LIMCH1, LIM and calponin homology domains-containing protein 1, Homo sapiens (entries 1 to 208 of 626)

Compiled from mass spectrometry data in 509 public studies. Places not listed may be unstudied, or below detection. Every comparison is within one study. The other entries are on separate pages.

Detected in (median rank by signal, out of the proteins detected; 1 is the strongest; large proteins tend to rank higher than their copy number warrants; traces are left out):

* ovarian clear cell carcinoma cells — rank 330 of 6100 (1 study)
* mesangial cells — rank 400 of 6800 (1 study)
* D283 Med cells — rank 500 of 9600 (1 study)
* LNCaP AI cells — rank 470 of 6700 (1 study)
* iPSC-derived retinal pigment epithelium — rank 510 of 7600 (1 study)
* fibroblasts (Homo sapiens with Murine respirovirus) — rank 500 of 7300 (1 study)
* A549-hACE2 cells — rank 520 of 6700 (1 study)
* A549-hACE2 cells (Homo sapiens with Severe acute respiratory syndrome coronavirus 2) — rank 540 of 6700 (1 study)
* BT-20 cells — rank 650 of 8100 (1 study)
* iPSC-derived astrocytes (Homo sapiens with JC polyomavirus) — rank 730 of 7600 (1 study)
* iPSC-derived neuronal cells — rank 750 of 7600 (1 study)
* LNCaP cells — rank 660 of 5000 (8 studies, middle half 410 to 980)
* cervical squamous cell carcinoma cells — rank 760 of 6300 (1 study)
* NCI-H1568 cells — rank 860 of 7200 (1 study)
* iPSC-derived neural cells — rank 920 of 8300 (1 study)
* trigeminal ganglion — rank 490 of 2300 (1 study)
* A549 cells (Homo sapiens with Simian adenovirus Y25 with Severe acute respiratory syndrome coronavirus 2) — rank 830 of 6400 (1 study)
* CA1 region of hippocampus — rank 770 of 5300 (1 study)
* OVCAR-8 cells — rank 860 of 6300 (2 studies, 610 to 1100)
* ARPE-19 cells — rank 950 of 6600 (2 studies, 140 to 1800)
* hTERT RPE-1 cells — rank 1000 of 7100 (3 studies, 540 to 2100)
* synovial membrane — rank 1000 of 7000 (1 study)
* NB1 cells — rank 1200 of 8300 (2 studies, 220 to 2200)
* neuroepithelial stem cells — rank 750 of 3200 (1 study)
* spleen — rank 770 of 3200 (1 study)
* perirhinal cortex — rank 960 of 4900 (1 study)
* iPSC-derived dopaminergic neurons — rank 1300 of 8800 (1 study)
* heart left ventricle — rank 930 of 4300 (4 studies, 620 to 1400)
* glioblastoma stem cells — rank 840 of 3400 (1 study)
* left ventricle — rank 1100 of 5000 (5 studies, 710 to 2300)
* lung — rank 850 of 3200 (10 studies, middle half 660 to 1300)
* renal proximal tubular epithelial cells — rank 1300 of 7500 (1 study)
* T-ALL cells — rank 1300 of 7500 (1 study)
* hippocampus — rank 1000 of 4200 (3 studies, 700 to 1300)
* entorhinal cortex — rank 1100 of 4800 (1 study)
* H226 cells — rank 890 of 3100 (1 study)
* renal proximal tubular epithelial cells (Homo sapiens with BK polyomavirus) — rank 1400 of 7500 (1 study)
* LM3 cells — rank 1200 of 5300 (1 study)
* midbrain organoids — rank 1300 of 6300 (1 study)
* HFFF-TERT fibroblasts (Homo sapiens with human cytomegalovirus) — rank 1400 of 7300 (1 study)
* C-28/I2 cells — rank 1000 of 3800 (1 study)
* kidney tubulointerstitium — rank 1400 of 6800 (1 study)
* right atrium — rank 1300 of 5200 (2 studies, 1000 to 1500)
* alveoli — rank 650 of 1400 (1 study)
* Caki-2 cells — rank 1000 of 3300 (1 study)
* prefrontal cortex — rank 1600 of 8500 (1 study)
* coronary artery smooth muscle cells — rank 1100 of 4000 (1 study)
* dermal fibroblasts — rank 1300 of 5700 (5 studies, 110 to 2700)
* bone marrow mesenchymal stromal cells — rank 1200 of 4800 (2 studies, 660 to 1800)
* urothelial cells (Homo sapiens with BK polyomavirus) — rank 1600 of 7500 (1 study)
* luminal progenitor cells — rank 1400 of 5800 (1 study)
* neuroblastoma cells — rank 1100 of 3800 (1 study)
* BJ-5ta cells — rank 1500 of 6400 (1 study)
* differentiated neurons — rank 1100 of 3200 (1 study)
* SH-SY5Y cells — rank 1600 of 7100 (14 studies, middle half 910 to 2200)
* motor cortex — rank 1000 of 3000 (1 study)
* urothelial cells — rank 1600 of 7500 (1 study)
* VCaP cells — rank 1500 of 6300 (2 studies, 1300 to 1700)
* metastatic tumor — rank 890 of 2100 (1 study)
* pancreatic neuroendocrine neoplasm — rank 1600 of 7000 (1 study)
* heart — rank 1300 of 4200 (3 studies, 1100 to 1400)
* retinal pigment epithelium — rank 1700 of 7100 (1 study)
* Purkinje cells — rank 1200 of 3400 (1 study)
* H441 cells — rank 1700 of 7600 (3 studies, 1600 to 2600)
* dorsolateral prefrontal cortex — rank 1100 of 2800 (1 study)
* premotor cortex — rank 1200 of 3700 (1 study)
* K029A cells — rank 1600 of 6300 (1 study)
* Tig120 fibroblasts — rank 1200 of 3500 (1 study)
* valve interstitial cells — rank 1800 of 7600 (1 study)
* SUM159PT cells — rank 1600 of 6000 (4 studies, 860 to 2000)
* A549 cells (Homo sapiens with Influenza B virus) — rank 1500 of 5300 (1 study)
* HFFF2 cells — rank 1700 of 6700 (1 study)
* blood outgrowth endothelial cells — rank 1900 of 8300 (1 study)
* synovial fibroblasts — rank 1400 of 4100 (2 studies, 950 to 1800)
* fibroblastic foci — rank 1100 of 2700 (1 study)
* mesenchymal stem cells — rank 1600 of 5400 (2 studies, 1400 to 1700)
* BE(2)-C cells — rank 1600 of 5400 (2 studies, 1100 to 2000)
* cerebral cortex — rank 1600 of 5600 (3 studies, 1200 to 2000)
* skeletal muscle fibers — rank 970 of 2000 (5 studies, 730 to 1400)
* U251 cells — rank 1600 of 5400 (3 studies, 680 to 2000)
* kidney organoids — rank 1300 of 3500 (1 study)
* subcutaneous adipose tissue — rank 1400 of 3900 (3 studies, 1200 to 2700)
* IGROV1 cells — rank 1600 of 5200 (1 study)
* WM-266-4 cells — rank 1100 of 2500 (1 study)
* mitral valve — rank 1200 of 3000 (1 study)
* RT-112 cells — rank 1100 of 2600 (1 study)
* thyroid gland — rank 1400 of 4100 (2 studies, 1100 to 1800)
* head and neck squamous cell carcinoma tumor — rank 2200 of 9200 (1 study)
* DAOY cells — rank 1900 of 7000 (1 study)
* HFFF-TERT fibroblasts (Homo sapiens with Human betaherpesvirus 5) — rank 1900 of 7000 (2 studies, 1000 to 2900)
* kidney tubules — rank 1600 of 5000 (1 study)
* SW1990 cells — rank 2000 of 7000 (1 study)
* A549-ACE2 cells (Homo sapiens with Severe acute respiratory syndrome coronavirus 2) — rank 1800 of 6000 (2 studies, 790 to 2900)
* glioblastoma tumor — rank 1300 of 3100 (1 study)
* carotid atherosclerotic plaque — rank 1300 of 3000 (2 studies, 1100 to 1500)
* OECM-1 cells — rank 2000 of 6700 (1 study)
* 22Rv1 cells — rank 1700 of 5200 (7 studies, 970 to 3700)
* SK-N-BE(2) cells (Homo sapiens with Human alphaherpesvirus 3) — rank 1800 of 5600 (1 study)
* A549-ACE2 cells — rank 1900 of 6000 (2 studies, 890 to 2900)
* H460 cells — rank 1300 of 3000 (1 study)
* myocardium — rank 1300 of 2800 (1 study)
* skeletal muscle — rank 1200 of 2600 (12 studies, middle half 1000 to 1400)
* cardiac endothelial cells — rank 2300 of 8400 (1 study)
* cartilage chondrocytes — rank 1400 of 3100 (1 study)
* interventricular septum — rank 1800 of 5400 (1 study)
* left atrium — rank 1800 of 5300 (1 study)
* white matter — rank 1500 of 3600 (3 studies, 1300 to 2200)
* MDA-MB-231 cells — rank 1900 of 5700 (23 studies, middle half 1400 to 2400)
* cortical plate — rank 1300 of 2600 (1 study)
* differentiated neural progenitor cells — rank 2000 of 5900 (1 study)
* left ventricle myocardium — rank 1400 of 2800 (1 study)
* A549 cells — rank 2100 of 6400 (25 studies, middle half 940 to 2800)
* liver endothelial cells — rank 2400 of 8400 (1 study)
* sperm — rank 1600 of 3800 (4 studies, 1100 to 4400)
* visceral adipose tissue — rank 1300 of 2300 (1 study)
* muscle-tendon tissue — rank 1500 of 3000 (1 study)
* JHOC-5 cells — rank 2200 of 6900 (2 studies, 2200 to 2300)
* bone marrow stromal cells — rank 1400 of 2800 (2 studies, 730 to 2100)
* RPE1 cells — rank 1800 of 4600 (3 studies, 1000 to 3000)
* PC-3 cells — rank 1700 of 3900 (3 studies, 1200 to 3900)
* QH cells — rank 1600 of 3500 (1 study)
* A549 cells (Homo sapiens with Human adenovirus C serotype 5) — rank 2100 of 5600 (1 study)
* infrarenal aorta — rank 1400 of 2300 (1 study)
* Hs 578T cells — rank 2100 of 5500 (1 study)
* substantia nigra — rank 2000 of 5000 (2 studies, 1400 to 2600)
* prostate cancer organoids — rank 2400 of 7100 (1 study)
* iPSC-derived astrocytes — rank 2400 of 6800 (3 studies, 1600 to 2900)
* SNU-387 cells — rank 2300 of 6300 (2 studies, 1800 to 2800)
* NCI-H660 cells — rank 2800 of 9500 (1 study)
* CHP-212 cells — rank 1300 of 1900 (1 study)
* A549 cells (Homo sapiens with Influenza A virus) — rank 2400 of 7100 (4 studies, 1200 to 4000)
* Mast97 cells — rank 2700 of 8700 (1 study)
* LM2 cells — rank 2500 of 7400 (1 study)
* PNT1A cells — rank 2200 of 5300 (1 study)
* frontal cortex — rank 1900 of 3900 (4 studies, 1100 to 3800)
* lentoid bodies — rank 2800 of 8700 (1 study)
* Calu-3 cells (Homo sapiens with Severe acute respiratory syndrome coronavirus 2) — rank 2600 of 7500 (2 studies, 1800 to 3500)
* endothelial colony forming cells — rank 2800 of 8300 (1 study)
* fibroblasts — rank 2500 of 6800 (3 studies, 500 to 3000)
* MEL202 R625G-DEG cells — rank 2700 of 7900 (1 study)
* aortic valve — rank 1900 of 3800 (1 study)
* ReN-derived astrocytes — rank 1500 of 2300 (1 study)
* temporal cortex — rank 2200 of 4800 (2 studies, 1600 to 2700)
* Capan-2 cells — rank 2200 of 4900 (1 study)
* high-grade glioma — rank 2100 of 4600 (1 study)
* dermal lymphatic endothelial cells — rank 2200 of 4600 (1 study)
* SK-N-BE(2) cells — rank 2600 of 6600 (2 studies, 1900 to 3300)
* skin — rank 1800 of 3200 (2 studies, 1800 to 1900)
* soleus muscle — rank 2200 of 4700 (2 studies, 1400 to 3000)
* brain — rank 2200 of 4900 (4 studies, 1600 to 2400)
* Panc 10.05 cells — rank 2400 of 5500 (1 study)
* epithelium overlying fibroblastic foci — rank 1600 of 2500 (1 study)
* sensorimotor cortex — rank 1800 of 3200 (1 study)
* TT cells — rank 2900 of 8100 (1 study)
* placenta barrier model — rank 2700 of 7200 (1 study)
* femoral artery — rank 2000 of 3600 (1 study)
* NCI-H292 cells — rank 2500 of 6000 (1 study)
* glioblastoma cells — rank 2800 of 7200 (3 studies, 1300 to 6600)
* HK-2 cells (Homo sapiens with Severe acute respiratory syndrome coronavirus 2) — rank 2100 of 4300 (1 study)
* middle temporal gyrus — rank 1900 of 3200 (1 study)
* MAST109 cells — rank 3100 of 8700 (1 study)
* colon submucosa/wall — rank 1800 of 3000 (1 study)
* pericytes (Homo sapiens with Severe acute respiratory syndrome coronavirus 2) — rank 2700 of 6500 (1 study)
* IMR-32 cells — rank 1900 of 3200 (1 study)
* kidney — rank 2200 of 4500 (3 studies, 1400 to 3100)
* cerebral organoids — rank 2900 of 7500 (3 studies, 2400 to 3500)
* prostate cancer cells — rank 3300 of 9600 (1 study)
* articular chondrocytes — rank 2800 of 7200 (1 study)
* pericytes (Homo sapiens with Human immunodeficiency virus 1 with Severe acute respiratory syndrome coronavirus 2) — rank 2700 of 6500 (1 study)
* podocytes — rank 1800 of 2900 (1 study)
* NLF cells — rank 2000 of 3600 (1 study)
* RERF-LC-KJ cells — rank 1900 of 3300 (1 study)
* thoracic aorta — rank 2800 of 6800 (1 study)
* breast tumor — rank 2400 of 4900 (3 studies, 1600 to 4600)
* iPSC-derived endothelial cells — rank 2800 of 6700 (1 study)
* iPSC-derived cortical neurons — rank 2500 of 5500 (2 studies, 2000 to 3100)
* epidermis — rank 1700 of 2600 (1 study)
* bladder cancer cell lines — rank 2400 of 4900 (1 study)
* olfactory bulb — rank 1800 of 2700 (1 study)
* right atrial appendage — rank 2200 of 3900 (1 study)
* SK-BR-3 cells — rank 2600 of 5700 (2 studies, 1500 to 3800)
* kidney cortex — rank 2700 of 6200 (1 study)
* brain microvascular endothelial cells — rank 2400 of 4900 (3 studies, 2300 to 2600)
* CaOV3 cells — rank 2500 of 5000 (1 study)
* ERα-CALUX cells — rank 2400 of 4700 (1 study)
* mammary xenograft tumor (Homo sapiens with Mus musculus) — rank 3200 of 8100 (1 study)
* brainstem — rank 2200 of 4000 (1 study)
* EGI-1 cells — rank 2700 of 5800 (1 study)
* temporal lobe — rank 2200 of 3800 (1 study)
* OVSAHO cells — rank 2600 of 5000 (1 study)
* NBL-S cells — rank 2300 of 3900 (1 study)
* cortical organoids — rank 2700 of 5500 (2 studies, 1500 to 4000)
* liver sinusoidal endothelial cells — rank 3000 of 6800 (1 study)
* A549 cells (Homo sapiens with Severe acute respiratory syndrome coronavirus 2) — rank 2500 of 4500 (3 studies, 750 to 2500)
* WM239A cells — rank 3100 of 7200 (1 study)
* dermal microvascular endothelial cells — rank 3000 of 6500 (1 study)
* dentate gyrus — rank 2600 of 4900 (1 study)
* SKOV3-IP1 cells — rank 3000 of 6300 (1 study)
* SK-OV-3 cells — rank 2500 of 4400 (2 studies, 2300 to 2700)
* GAMG cells — rank 3100 of 6600 (1 study)
* LS180 cells — rank 3900 of 11000 (1 study)
* embryonic stem cells — rank 3600 of 9000 (1 study)
* pericytes — rank 3000 of 6500 (1 study)
* HCCLM3 cells — rank 2900 of 5800 (1 study)
* DLD-1 cells — rank 3400 of 7800 (4 studies, 1600 to 6000)
* iPSC-derived cardiac cells — rank 3200 of 6800 (1 study)
* HaCaT cells (Homo sapiens with Human alphaherpesvirus 1) — rank 3100 of 6600 (1 study)
* lung endothelial cells — rank 3500 of 8500 (1 study)